## Corticosterone versus vehicle for 3 h in cultured mouse cells at 43 h of a time course

Cultured mouse cells received corticosterone or DMSO vehicle for 3 h, starting 43 h into a time course. Corticosterone is the principal glucocorticoid of rodents. It acts through the glucocorticoid receptor to regulate gene expression and to reset cellular circadian clocks.

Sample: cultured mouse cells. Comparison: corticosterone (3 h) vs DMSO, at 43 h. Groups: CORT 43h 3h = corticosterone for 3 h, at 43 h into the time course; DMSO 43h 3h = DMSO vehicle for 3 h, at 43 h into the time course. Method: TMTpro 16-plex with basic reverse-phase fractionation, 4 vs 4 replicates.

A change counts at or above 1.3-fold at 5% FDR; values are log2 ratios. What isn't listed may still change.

Of 5990 proteins compared, 4 were higher and 1 lower in “CORT 43h 3h” than in “DMSO 43h 3h”.

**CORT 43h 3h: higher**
- A disintegrin and metalloproteinase with thrombospondin motifs 1 (Adamts1) | +1.5, 4/4 agree
- Serine protease inhibitor A3N (Serpina3n) | +0.9, 4/4 agree
- TSC22 domain family protein 3 (Tsc22d3) | +0.9, 4/4 agree
- Rho-related GTP-binding protein RhoB (Rhob) | +0.7, 4/4 agree

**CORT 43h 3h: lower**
- Thrombospondin-1 (Thbs1) | -0.5, 4/4 agree

TSC22D3 (GILZ), serpin A3N, ADAMTS1 and RhoB are all established glucocorticoid-induced genes. Thrombospondin-1 is the one protein lower after treatment.